Whole-cell proteome of human HepG2 liver cancer cells under baseline culture (1 to 414 of 4977)

HepG2 cells come from a human liver tumour (first described as hepatocellular carcinoma, now classed as hepatoblastoma) and retain part of the metabolic programme of hepatocytes. Cells kept in standard medium without added glycine were lysed and their proteins measured by label-free LC-MS/MS. They served as the untreated reference in work on glycine-derived cyanide, a small molecule that can modify cysteine residues in proteins.

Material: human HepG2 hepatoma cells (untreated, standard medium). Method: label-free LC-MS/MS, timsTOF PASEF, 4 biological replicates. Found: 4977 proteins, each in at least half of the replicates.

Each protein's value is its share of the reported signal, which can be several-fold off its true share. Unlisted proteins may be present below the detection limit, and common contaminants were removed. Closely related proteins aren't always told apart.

rank	gene	protein	amount (ppm)
1	GAPDH	Glyceraldehyde-3-phosphate dehydrogenase	13000
2	HSPD1	60 kDa heat shock protein, mitochondrial	12000
3	HSPA5	Endoplasmic reticulum chaperone BiP	11000
4	HSP90AB1	Heat shock protein HSP 90-beta	8100
5	TUBB	Tubulin beta chain	7400
6	ALDOA	Fructose-bisphosphate aldolase A	7400
7	HSPE1	10 kDa heat shock protein, mitochondrial	6700
8	NCL	Nucleolin	6500
9	HSPA8	Heat shock cognate 71 kDa protein	6400
10	NPM1	Nucleophosmin	6200
11	P4HB	Protein disulfide-isomerase	6000
12	DHRS2	Dehydrogenase/reductase SDR family member 2, mitochondrial	5600
13	PPIA	Peptidyl-prolyl cis-trans isomerase A	5600
14	HNRNPA1	Heterogeneous nuclear ribonucleoprotein A1	5300
15	HSP90AA1	Heat shock protein HSP 90-alpha	5200
16	PFN1	Profilin-1	5000
17	ENO1	Alpha-enolase	4900
18	EEF2	Elongation factor 2	4500
19	PKM	Pyruvate kinase PKM	4500
20	PGK1	Phosphoglycerate kinase 1	4400
21	PDIA3	Protein disulfide-isomerase A3	4400
22	CALR	Calreticulin	4300
23	HNRNPK	Heterogeneous nuclear ribonucleoprotein K	4100
24	PEBP1	Phosphatidylethanolamine-binding protein 1	4000
25	PRDX1	Peroxiredoxin-1	3900
26	CFL1	Cofilin-1	3800
27	COX5B	Cytochrome c oxidase subunit 5B, mitochondrial	3800
28	HSP90B1	Endoplasmin	3700
29	ATP5F1B	ATP synthase F(1) complex subunit beta, mitochondrial	3700
30	HNRNPA2B1	Heterogeneous nuclear ribonucleoproteins A2/B1	3600
31	TKT	Transketolase	3300
32	RPLP2	Large ribosomal subunit protein P2	3200
33	CLIC1	Chloride intracellular channel protein 1	3200
34	RPSA	Small ribosomal subunit protein uS2	3200
35	RPS12	Small ribosomal subunit protein eS12	3100
36	LDHA	L-lactate dehydrogenase A chain	3100
37	PRDX6	Peroxiredoxin-6	3000
38	FABP1	Fatty acid-binding protein, liver	2900
39	UGDH	UDP-glucose 6-dehydrogenase	2800
40	RPS5	Small ribosomal subunit protein uS7	2800
41	AKR1C1	Aldo-keto reductase family 1 member C1	2700
42	NQO1	NAD(P)H dehydrogenase [quinone] 1	2700
43	ALDH1A1	Aldehyde dehydrogenase 1A1	2600
44	IDH1	Isocitrate dehydrogenase [NADP] cytoplasmic	2600
45	C1QBP	Complement component 1 Q subcomponent-binding protein, mitochondrial	2500
46	PDIA6	Protein disulfide-isomerase A6	2500
47	MDH2	Malate dehydrogenase, mitochondrial	2500
48	PSME2	Proteasome activator complex subunit 2	2500
49	HSPA9	Stress-70 protein, mitochondrial	2500
50	CANX	Calnexin	2400
51	HMGB1	High mobility group protein B1	2400
52	PCNA	Proliferating cell nuclear antigen	2400
53	GET3	ATPase GET3	2400
54	TXN	Thioredoxin	2300
55	CCS	Copper chaperone for superoxide dismutase	2300
56	PCBP1	Poly(rC)-binding protein 1	2300
57	PDIA4	Protein disulfide-isomerase A4	2300
58	EIF5A	Eukaryotic translation initiation factor 5A-1	2200
59	YWHAE	14-3-3 protein epsilon	2200
60	VCP	Transitional endoplasmic reticulum ATPase	2200
61	GLUD1	Glutamate dehydrogenase 1, mitochondrial	2200
62	HSPA1A	Heat shock 70 kDa protein 1A	2200
63	FASN	Fatty acid synthase	2100
64	ACTN4	Alpha-actinin-4	2100
65	MDH1	Malate dehydrogenase, cytoplasmic	2100
66	HNRNPD	Heterogeneous nuclear ribonucleoprotein D0	2100
67	PTBP1	Polypyrimidine tract-binding protein 1	2100
68	RAN	GTP-binding nuclear protein Ran	2100
69	RPS8	Small ribosomal subunit protein eS8	2000
70	ACO2	Aconitate hydratase, mitochondrial	2000
71	KRT8	Keratin, type II cytoskeletal 8	2000
72	EEF1G	Elongation factor 1-gamma	2000
73	CLASP2	CLIP-associating protein 2	2000
74	RPL5	Large ribosomal subunit protein uL18	2000
75	NME2	Nucleoside diphosphate kinase B	2000
76	ACTB	Actin, cytoplasmic 1	2000
77	PRDX2	Peroxiredoxin-2	1900
78	YWHAZ	14-3-3 protein zeta/delta	1900
79	PARK7	Parkinson disease protein 7	1900
80	HNRNPA3	Heterogeneous nuclear ribonucleoprotein A3	1900
81	RPS3	Small ribosomal subunit protein uS3	1900
82	AKR1C2	Aldo-keto reductase family 1 member C2	1900
83	RPL7A	Large ribosomal subunit protein eL8	1900
84	ATP5F1A	ATP synthase F(1) complex subunit alpha, mitochondrial	1900
85	PPP6R2	Serine/threonine-protein phosphatase 6 regulatory subunit 2	1800
86	GPI	Glucose-6-phosphate isomerase	1800
87	NME1	Nucleoside diphosphate kinase A	1800
88	TXNDC5	Thioredoxin domain-containing protein 5	1800
89	LGALS1	Galectin-1	1800
90	HNRNPU	Heterogeneous nuclear ribonucleoprotein U	1800
91	RPS7	Small ribosomal subunit protein eS7	1800
92	XRCC5	X-ray repair cross-complementing protein 5	1800
93	RPL4	Large ribosomal subunit protein uL4	1800
94	RPS3A	Small ribosomal subunit protein eS1	1700
95	ERH	Enhancer of rudimentary homolog	1700
96	RPS27A	Ubiquitin-ribosomal protein eS31 fusion protein	1700
97	HNRNPC	Heterogeneous nuclear ribonucleoproteins C1/C2	1700
98	ACTG1	Actin, cytoplasmic 2	1600
99	CCT2	T-complex protein 1 subunit beta	1600
100	RPLP0	Large ribosomal subunit protein uL10	1600
101	ERP29	Endoplasmic reticulum resident protein 29	1600
102	RPS17	Small ribosomal subunit protein eS17	1600
103	RPS10	Small ribosomal subunit protein eS10	1600
104	PSME1	Proteasome activator complex subunit 1	1600
105	ANXA5	Annexin A5	1600
106	KRT18	Keratin, type I cytoskeletal 18	1600
107	ATIC	Bifunctional purine biosynthesis protein ATIC	1600
108	EEF1D	Elongation factor 1-delta	1600
109	G3BP1	Ras GTPase-activating protein-binding protein 1	1600
110	CCDC51	Mitochondrial potassium channel	1600
111	MIF	Macrophage migration inhibitory factor	1600
112	EEF1B2	Elongation factor 1-beta	1600
113	STIP1	Stress-induced-phosphoprotein 1	1500
114	RPL10A	Large ribosomal subunit protein uL1	1500
115	TUBA1C	Tubulin alpha-1C chain	1500
116	RPL12	Large ribosomal subunit protein uL11	1500
117	RPS2	Small ribosomal subunit protein uS5	1500
118	RPS19	Small ribosomal subunit protein eS19	1500
119	CCT5	T-complex protein 1 subunit epsilon	1500
120	RPL7	Large ribosomal subunit protein uL30	1500
121	ARHGDIA	Rho GDP-dissociation inhibitor 1	1500
122	YWHAB	14-3-3 protein beta/alpha	1500
123	XRCC6	X-ray repair cross-complementing protein 6	1500
124	RPL15	Large ribosomal subunit protein eL15	1400
125	RPS15	Small ribosomal subunit protein uS19	1400
126	AHCY	Adenosylhomocysteinase	1400
127	CYB5R3	NADH-cytochrome b5 reductase 3	1400
128	RACK1	Small ribosomal subunit protein RACK1	1400
129	NACA	Nascent polypeptide-associated complex subunit alpha, muscle-specific form	1400
130	NUDC	Nuclear migration protein nudC	1400
131	RPL23	Large ribosomal subunit protein uL14	1400
132	ALDOC	Fructose-bisphosphate aldolase C	1400
133	HINT1	Adenosine 5'-monophosphoramidase HINT1	1400
134	HNRNPH1	Heterogeneous nuclear ribonucleoprotein H	1400
135	PA2G4	Proliferation-associated protein 2G4	1400
136	RPS16	Small ribosomal subunit protein uS9	1300
137	GDI2	Rab GDP dissociation inhibitor beta	1300
138	TCP1	T-complex protein 1 subunit alpha	1300
139	PRDX3	Thioredoxin-dependent peroxide reductase, mitochondrial	1300
140	SSB	Lupus La protein	1300
141	TUFM	Elongation factor Tu, mitochondrial	1300
142	RPL27	Large ribosomal subunit protein eL27	1300
143	CCT7	T-complex protein 1 subunit eta	1300
144	GOT1	Aspartate aminotransferase, cytoplasmic	1300
145	IGF2BP1	Insulin-like growth factor 2 mRNA-binding protein 1	1300
146	CAP1	Adenylyl cyclase-associated protein 1	1300
147	RPL30	Large ribosomal subunit protein eL30	1300
148	VDAC1	Non-selective voltage-gated ion channel VDAC1	1300
149	ECHS1	Enoyl-CoA hydratase, mitochondrial	1200
150	HNRNPF	Heterogeneous nuclear ribonucleoprotein F	1200
151	CCT6A	T-complex protein 1 subunit zeta	1200
152	PDLIM1	PDZ and LIM domain protein 1	1200
153	RANBP1	Ran-specific GTPase-activating protein	1200
154	BTF3	Transcription factor BTF3	1200
155	VIL1	Villin-1	1200
156	RPL22	Large ribosomal subunit protein eL22	1200
157	KRT19	Keratin, type I cytoskeletal 19	1200
158	PGAM1	Phosphoglycerate mutase 1	1200
159	TPT1	Translationally-controlled tumor protein	1200
160	HYOU1	Hypoxia up-regulated protein 1	1200
161	SERBP1	SERPINE1 mRNA-binding protein 1	1100
162	FLNB	Filamin-B	1100
163	RPL18	Large ribosomal subunit protein eL18	1100
164	CCT8	T-complex protein 1 subunit theta	1100
165	FLNA	Filamin-A	1100
166	EIF4A1	Eukaryotic initiation factor 4A-I	1100
167	RPL3	Large ribosomal subunit protein uL3	1100
168	YWHAQ	14-3-3 protein theta	1100
169	PEG10	Retrotransposon-derived protein PEG10	1100
170	PAICS	Bifunctional phosphoribosylaminoimidazole carboxylase/phosphoribosylaminoimidazole succinocarboxamide synthetase	1100
171	AKR1C3	Aldo-keto reductase family 1 member C3	1100
172	PSAT1	Phosphoserine aminotransferase	1100
173	RPL38	Large ribosomal subunit protein eL38	1100
174	RPS21	Small ribosomal subunit protein eS21	1100
175	RPL17	Large ribosomal subunit protein uL22	1100
176	ATP5PD	ATP synthase peripheral stalk subunit d, mitochondrial	1100
177	LRRC59	Leucine-rich repeat-containing protein 59	1100
178	PGD	6-phosphogluconate dehydrogenase, decarboxylating	1100
179	HDLBP	Vigilin	1100
180	CCT4	T-complex protein 1 subunit delta	1100
181	NHERF1	Na(+)/H(+) exchange regulatory cofactor NHE-RF1	1100
182	RPS11	Small ribosomal subunit protein uS17	1100
183	AGMAT	Guanidino acid hydrolase, mitochondrial	1100
184	UBA1	Ubiquitin-like modifier-activating enzyme 1	1000
185	HNRNPM	Heterogeneous nuclear ribonucleoprotein M	1000
186	GSTO1	Glutathione S-transferase omega-1	1000
187	RPLP1	Large ribosomal subunit protein P1	1000
188	TRIM28	Transcription intermediary factor 1-beta	1000
189	RPL11	Large ribosomal subunit protein uL5	1000
190	GOT2	Aspartate aminotransferase, mitochondrial	1000
191	LRPPRC	Leucine-rich PPR motif-containing protein, mitochondrial	1000
192	RPS18	Small ribosomal subunit protein uS13	1000
193	CCT3	T-complex protein 1 subunit gamma	1000
194	CTSD	Cathepsin D	1000
195	SLC3A2	Amino acid transporter heavy chain SLC3A2	1000
196	MAPRE1	Microtubule-associated protein RP/EB family member 1	1000
197	RPS15A	Small ribosomal subunit protein uS8	1000
198	RPS20	Small ribosomal subunit protein uS10	1000
199	RPL21	Large ribosomal subunit protein eL21	1000
200	OLA1	Obg-like ATPase 1	990
201	APRT	Adenine phosphoribosyltransferase	990
202	ANXA4	Annexin A4	990
203	PTGES3	Prostaglandin E synthase 3	990
204	ANP32B	Acidic leucine-rich nuclear phosphoprotein 32 family member B	980
205	RRBP1	Ribosome-binding protein 1	980
206	ASGR1	Asialoglycoprotein receptor 1	970
207	HSPA4	Heat shock 70 kDa protein 4	970
208	PHGDH	D-3-phosphoglycerate dehydrogenase	970
209	SFPQ	Splicing factor, proline- and glutamine-rich	960
210	EIF4H	Eukaryotic translation initiation factor 4H	960
211	PCBP2	Poly(rC)-binding protein 2	960
212	FUS	RNA-binding protein FUS	960
213	GRPEL1	GrpE protein homolog 1, mitochondrial	950
214	EML4	Echinoderm microtubule-associated protein-like 4	950
215	NASP	Nuclear autoantigenic sperm protein	950
216	SERPINH1	Serpin H1	940
217	ST13	Hsc70-interacting protein	940
218	SET	Protein SET	940
219	CBX3	Chromobox protein homolog 3	930
220	VDAC2	Non-selective voltage-gated ion channel VDAC2	930
221	YWHAG	14-3-3 protein gamma	920
222	EIF6	Eukaryotic translation initiation factor 6	920
223	CPNE1	Copine-1	920
224	SNRPD1	Small nuclear ribonucleoprotein Sm D1	920
225	ACAT2	Acetyl-CoA acetyltransferase, cytosolic	920
226	ACTN1	Alpha-actinin-1	910
227	ENO2	Gamma-enolase	910
228	DPYSL2	Dihydropyrimidinase-related protein 2	910
229	PLIN3	Perilipin-3	910
230	RPL13	Large ribosomal subunit protein eL13	900
231	SRSF1	Serine/arginine-rich splicing factor 1	900
232	NONO	Non-POU domain-containing octamer-binding protein	900
233	TALDO1	Transaldolase	900
234	HNRNPL	Heterogeneous nuclear ribonucleoprotein L	890
235	RPS4X	Small ribosomal subunit protein eS4, X isoform	890
236	GSR	Glutathione reductase, mitochondrial	890
237	UAP1	UDP-N-acetylhexosamine pyrophosphorylase	880
238	HNRNPR	Heterogeneous nuclear ribonucleoprotein R	880
239	NAP1L1	Nucleosome assembly protein 1-like 1	880
240	MATR3	Matrin-3	880
241	AK2	Adenylate kinase 2, mitochondrial	880
242	RPL23A	Large ribosomal subunit protein uL23	880
243	PSMA5	Proteasome subunit alpha type-5	880
244	SRSF2	Serine/arginine-rich splicing factor 2	870
245	ILF2	Interleukin enhancer-binding factor 2	870
246	ATP1A1	Sodium/potassium-transporting ATPase subunit alpha-1	870
247	RPS24	Small ribosomal subunit protein eS24	860
248	ZC3H14	Zinc finger CCCH domain-containing protein 14	860
249	PPA1	Inorganic pyrophosphatase	850
250	GPC3	Glypican-3	850
251	PRPF8	Pre-mRNA-processing-splicing factor 8	850
252	PRKCSH	Glucosidase 2 subunit beta	840
253	ATP5PO	ATP synthase peripheral stalk subunit OSCP, mitochondrial	840
254	FDPS	Farnesyl pyrophosphate synthase	840
255	HSPB1	Heat shock protein beta-1	840
256	ACTR3	Actin-related protein 3	840
257	ADH5	Alcohol dehydrogenase class-3	830
258	ANXA6	Annexin A6	820
259	TKFC	Triokinase/FMN cyclase	820
260	SKP1	S-phase kinase-associated protein 1	810
261	RPL8	Large ribosomal subunit protein uL2	810
262	ETFA	Electron transfer flavoprotein subunit alpha, mitochondrial	810
263	CDC37	Hsp90 co-chaperone Cdc37	810
264	MTREX	Exosome RNA helicase MTR4	800
265	APMAP	Adipocyte plasma membrane-associated protein	800
266	RPL27A	Large ribosomal subunit protein uL15	790
267	NAP1L4	Nucleosome assembly protein 1-like 4	780
268	RPS6	Small ribosomal subunit protein eS6	780
269	RAB1A	Ras-related protein Rab-1A	780
270	CFL2	Cofilin-2	770
271	ALDH2	Aldehyde dehydrogenase, mitochondrial	760
272	NUP85	Nuclear pore complex protein Nup85	760
273	PSMA6	Proteasome subunit alpha type-6	760
274	RPL19	Large ribosomal subunit protein eL19	750
275	PSMB1	Proteasome subunit beta type-1	750
276	SPTBN1	Spectrin beta chain, non-erythrocytic 1	750
277	RAB5C	Ras-related protein Rab-5C	750
278	SND1	Staphylococcal nuclease domain-containing protein 1	750
279	CDC42	Cell division control protein 42 homolog	750
280	PPIB	Peptidyl-prolyl cis-trans isomerase B	740
281	WDR1	WD repeat-containing protein 1	740
282	HSPH1	Heat shock protein 105 kDa	730
283	CKB	Creatine kinase B-type	730
284	NANS	N-acetylneuraminate-9-phosphate synthase	730
285	TBCA	Tubulin-specific chaperone A	730
286	PTCD3	Small ribosomal subunit protein mS39	730
287	CPOX	Oxygen-dependent coproporphyrinogen-III oxidase, mitochondrial	730
288	IMPDH2	Inosine-5'-monophosphate dehydrogenase 2	720
289	CALU	Calumenin	720
290	SRSF7	Serine/arginine-rich splicing factor 7	720
291	CYB5A	Cytochrome b5	720
292	AARS1	Alanine--tRNA ligase, cytoplasmic	720
293	RPS14	Small ribosomal subunit protein uS11	720
294	ESD	S-formylglutathione hydrolase	720
295	KHSRP	Far upstream element-binding protein 2	720
296	RPS23	Small ribosomal subunit protein uS12	720
297	DDT	D-dopachrome decarboxylase	720
298	TPI1	Triosephosphate isomerase	720
299	KPNB1	Importin subunit beta-1	720
300	ALYREF	THO complex subunit 4	720
301	MVP	Major vault protein	720
302	ACLY	ATP-citrate synthase	710
303	TNPO2	Transportin-2	710
304	ALDH1B1	Aldehyde dehydrogenase X, mitochondrial	710
305	ALDH7A1	Alpha-aminoadipic semialdehyde dehydrogenase	710
306	RPL24	Large ribosomal subunit protein eL24	700
307	RAD23B	UV excision repair protein RAD23 homolog B	700
308	RPL6	Large ribosomal subunit protein eL6	700
309	ANP32A	Acidic leucine-rich nuclear phosphoprotein 32 family member A	700
310	SNRPD3	Small nuclear ribonucleoprotein Sm D3	700
311	PSMA2	Proteasome subunit alpha type-2	700
312	VAT1	Synaptic vesicle membrane protein VAT-1 homolog	700
313	PSMA1	Proteasome subunit alpha type-1	700
314	FH	Fumarate hydratase, mitochondrial	690
315	NEDD8	Ubiquitin-like protein NEDD8	690
316	PRDX5	Peroxiredoxin-5, mitochondrial	690
317	GANAB	Neutral alpha-glucosidase AB	690
318	TPM4	Tropomyosin alpha-4 chain	690
319	KPNA2	Importin subunit alpha-1	690
320	ALDH18A1	Delta-1-pyrroline-5-carboxylate synthase	690
321	PHPT1	14 kDa phosphohistidine phosphatase	680
322	GLO1	Lactoylglutathione lyase	680
323	COX5A	Cytochrome c oxidase subunit 5A, mitochondrial	680
324	SPTAN1	Spectrin alpha chain, non-erythrocytic 1	680
325	UQCRC2	Cytochrome b-c1 complex subunit 2, mitochondrial	680
326	BSG	Basigin	680
327	RALY	RNA-binding protein Raly	680
328	RPL9	Large ribosomal subunit protein uL6	680
329	ACAT1	Acetyl-CoA acetyltransferase, mitochondrial	680
330	CUTA	Protein CutA	680
331	RPL14	Large ribosomal subunit protein eL14	670
332	POTEJ	POTE ankyrin domain family member J	670
333	TPD52L2	Tumor protein D54	670
334	TUBB6	Tubulin beta-6 chain	670
335	CSE1L	Exportin-2	660
336	SLC2A1	Solute carrier family 2, facilitated glucose transporter member 1	660
337	RPS13	Small ribosomal subunit protein uS15	660
338	CS	Citrate synthase, mitochondrial	660
339	PCK2	Phosphoenolpyruvate carboxykinase [GTP], mitochondrial	660
340	HNRNPA0	Heterogeneous nuclear ribonucleoprotein A0	660
341	RPS25	Small ribosomal subunit protein eS25	650
342	ALDH4A1	Delta-1-pyrroline-5-carboxylate dehydrogenase, mitochondrial	650
343	HMGB2	High mobility group protein B2	650
344	DDX5	Probable ATP-dependent RNA helicase DDX5	650
345	TOMM22	Mitochondrial import receptor subunit TOM22 homolog	650
346	RPS28	Small ribosomal subunit protein eS28	640
347	CES1	Liver carboxylesterase 1	640
348	EIF4G1	Eukaryotic translation initiation factor 4 gamma 1	640
349	PSMD1	26S proteasome non-ATPase regulatory subunit 1	640
350	PRMT5	Protein arginine N-methyltransferase 5	640
351	GIGYF2	GRB10-interacting GYF protein 2	640
352	HADHA	Trifunctional enzyme subunit alpha, mitochondrial	640
353	SUB1	Activated RNA polymerase II transcriptional coactivator p15	640
354	QARS1	Glutamine--tRNA ligase	630
355	ACADSB	Short/branched chain specific acyl-CoA dehydrogenase, mitochondrial	630
356	PAFAH1B2	Platelet-activating factor acetylhydrolase IB subunit alpha2	630
357	CLTC	Clathrin heavy chain 1	630
358	SULT1A3	Sulfotransferase 1A3	630
359	ETFB	Electron transfer flavoprotein subunit beta	630
360	DUT	Deoxyuridine 5'-triphosphate nucleotidohydrolase, mitochondrial	630
361	UBE2L3	Ubiquitin-conjugating enzyme E2 L3	630
362	DARS1	Aspartate--tRNA ligase, cytoplasmic	620
363	AKR1B10	Aldo-keto reductase family 1 member B10	620
364	IPO5	Importin-5	620
365	RBBP4	Histone-binding protein RBBP4	620
366	ILF3	Interleukin enhancer-binding factor 3	620
367	SLIRP	SRA stem-loop-interacting RNA-binding protein, mitochondrial	620
368	GSPT1	Eukaryotic peptide chain release factor GTP-binding subunit ERF3A	610
369	PSMA7	Proteasome subunit alpha type-7	610
370	STMN1	Stathmin	610
371	PMPCA	Mitochondrial-processing peptidase subunit alpha	610
372	PYCR1	Pyrroline-5-carboxylate reductase 1, mitochondrial	610
373	NSFL1C	NSFL1 cofactor p47	610
374	HNRNPAB	Heterogeneous nuclear ribonucleoprotein A/B	600
375	MTHFD1	C-1-tetrahydrofolate synthase, cytoplasmic	600
376	RPL35	Large ribosomal subunit protein uL29	600
377	RPS26	Small ribosomal subunit protein eS26	600
378	HSD17B10	3-hydroxyacyl-CoA dehydrogenase type-2	600
379	SRP9	Signal recognition particle 9 kDa protein	600
380	GCSH	Glycine cleavage system H protein, mitochondrial	590
381	FUBP1	Far upstream element-binding protein 1	590
382	SHMT2	Serine hydroxymethyltransferase, mitochondrial	590
383	GFPT1	Glutamine--fructose-6-phosphate aminotransferase [isomerizing] 1	590
384	COMT	Catechol O-methyltransferase	590
385	HDGF	Hepatoma-derived growth factor	580
386	RPL37A	Large ribosomal subunit protein eL43	580
387	SRSF3	Serine/arginine-rich splicing factor 3	580
388	EIF4B	Eukaryotic translation initiation factor 4B	580
389	HMGCS1	Hydroxymethylglutaryl-CoA synthase, cytoplasmic	580
390	RPL10	Large ribosomal subunit protein uL16	580
391	LMAN1	Protein ERGIC-53	580
392	TRA2B	Transformer-2 protein homolog beta	580
393	IPO4	Importin-4	570
394	CMPK1	UMP-CMP kinase	570
395	ACP1	Low molecular weight phosphotyrosine protein phosphatase	570
396	UQCRC1	Cytochrome b-c1 complex subunit 1, mitochondrial	570
397	SNRPD2	Small nuclear ribonucleoprotein Sm D2	560
398	LASP1	LIM and SH3 domain protein 1	560
399	GART	Trifunctional purine biosynthetic protein adenosine-3	560
400	PSMD4	26S proteasome non-ATPase regulatory subunit 4	560
401	PSMC3	26S proteasome regulatory subunit 6A	560
402	ARPC4	Actin-related protein 2/3 complex subunit 4	560
403	TRAP1	Heat shock protein 75 kDa, mitochondrial	550
404	CAPZA1	F-actin-capping protein subunit alpha-1	550
405	SYNCRIP	Heterogeneous nuclear ribonucleoprotein Q	550
406	APC2	Adenomatous polyposis coli protein 2	550
407	VCL	Vinculin	550
408	DDX39B	Spliceosome RNA helicase DDX39B	550
409	FKBP3	Peptidyl-prolyl cis-trans isomerase FKBP3	550
410	FKBP4	Peptidyl-prolyl cis-trans isomerase FKBP4	550
411	GARS1	Glycine--tRNA ligase	540
412	DDX1	ATP-dependent RNA helicase DDX1	540
413	SNRPE	Small nuclear ribonucleoprotein E	540
414	RSL1D1	Ribosomal L1 domain-containing protein 1	540

The most abundant proteins are housekeeping ones: GAPDH and other glycolytic enzymes, heat shock proteins, nucleolin, nucleophosmin and ribosomal proteins. Liver-type traits appear as FABP1, UGDH and ALDH1A1. Oxidative phosphorylation subunits such as COX5B and ATP5F1B also rank high, along with the mitochondrial reductase DHRS2.